# Wdr61 WD repeat domain 61 in Rattus norvegicus

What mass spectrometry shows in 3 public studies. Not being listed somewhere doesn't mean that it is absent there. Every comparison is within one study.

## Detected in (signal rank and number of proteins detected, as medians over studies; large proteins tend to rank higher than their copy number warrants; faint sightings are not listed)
  left atrium | rank 2000 of 5600 (1 study)
  left ventricle | rank 2000 of 5400 (1 study)
  right atrium | rank 2100 of 5700 (1 study)
  right ventricle | rank 2100 of 5300 (1 study)
  heart left ventricle | rank 2100 of 3300 (1 study)
  heart | rank 3300 of 6700 (1 study)